Title: Rattus norvegicus Creld1 Protein disulfide isomerase Creld1 [Q4V7F2]

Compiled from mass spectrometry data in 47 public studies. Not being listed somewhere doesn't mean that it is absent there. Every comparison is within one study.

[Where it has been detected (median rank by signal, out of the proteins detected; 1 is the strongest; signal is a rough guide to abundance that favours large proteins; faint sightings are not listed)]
R28 cells [rank 980 of 4200 (1 study)]
lateral septum [rank 1200 of 3800 (1 study)]
INS-1 832/13 cells [rank 1200 of 3200 (1 study)]
liver [rank 1500 of 4100 (4 studies, 1400 to 3300)]
atrial cardiomyocytes [rank 1600 of 4400 (1 study)]
INS-1E cells [rank 2000 of 6300 (2 studies, 1400 to 2600)]
NR8383 cells [rank 2000 of 6000 (1 study)]
neurointermediate lobe of pituitary [rank 2300 of 7400 (2 studies)]
trigeminal ganglion [rank 1900 of 4800 (1 study)]
hippocampus [rank 2000 of 5200 (6 studies, 1400 to 2700)]
INS-1 cells [rank 1900 of 5000 (1 study)]
nucleus accumbens [rank 2100 of 5900 (2 studies, 1700 to 2500)]
oligodendrocyte precursor cells [rank 1600 of 3400 (1 study)]
medial prefrontal cortex [rank 1900 of 4500 (1 study)]
cardiomyocytes [rank 2100 of 4700 (2 studies, 1600 to 2600)]
frontal cortex [rank 2400 of 5800 (2 studies, 2000 to 2700)]
brain [rank 1800 of 3400 (4 studies, 650 to 2400)]
astrocytes [rank 2000 of 3700 (1 study)]
heart [rank 2400 of 5200 (4 studies, 990 to 2800)]
spinal cord [rank 2400 of 4900 (3 studies, 1500 to 3600)]
bone marrow mesenchymal stromal cells [rank 2900 of 7300 (1 study)]
glomerulus [rank 2800 of 6200 (1 study)]
right atrium [rank 3200 of 5700 (1 study)]
left atrium [rank 3200 of 5600 (1 study)]
right ventricle [rank 3300 of 5300 (1 study)]
medial amygdala [rank 3100 of 4500 (1 study)]
submandibular gland [rank 3200 of 4700 (1 study)]
left ventricle [rank 3400 of 5400 (1 study)]
cortical neurons [rank 3200 of 4700 (1 study)]
primitive heart tube [rank 4900 of 7100 (1 study)]

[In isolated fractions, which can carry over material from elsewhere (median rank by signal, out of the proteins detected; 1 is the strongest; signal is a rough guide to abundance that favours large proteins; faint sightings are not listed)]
INS-1E cells, membranes [rank 1200 of 9300 (1 study)]
frontal cortex, synaptosomes [rank 2000 of 6700 (1 study)]

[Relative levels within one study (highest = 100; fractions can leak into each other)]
microvascular fragment spheroids 100, angiotumoroids 86, tumor cell spheroids 48
fractions of INS-1E cells: membranes 100, whole 40, nucleus 25, cytoplasm 1

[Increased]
angiotumoroid (tumor cells plus microvascular fragments) vs tumor cell spheroid, in angiotumoroids of primary rat breast tumor cells co-cultured with adipose-derived microvascular fragments in low-attachment culture vs spheroids of primary rat breast tumor cells grown in low-attachment culture: 1.8x (n=4)
1 day of differentiation vs undifferentiated myoblasts, in membrane-enriched fraction of rat L6 myoblast cell line differentiated into myotubes: 1.4x (n=3)

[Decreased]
ZSF1 obese HFpEF vs WKY control, in liver of rats: 1.7x (n=5)

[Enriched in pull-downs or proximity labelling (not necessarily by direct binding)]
UV crosslinking vs no UV, after pacSph labelling, in streptavidin pull-downs of pacSph-labelled sphingolipid-protein complexes from Sgpl1-knockout rat Ins1E cells: 10x (n=4, technical repeats)

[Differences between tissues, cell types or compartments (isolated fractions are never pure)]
cytoplasm vs total lysate, in Rattus norvegicus INS-1E cells: 36x lower (n=3)
membrane fraction vs total lysate, in Rattus norvegicus INS-1E cells: 2x higher (n=3)
nucleus vs total lysate, in Rattus norvegicus INS-1E cells: 1.6x lower (n=3)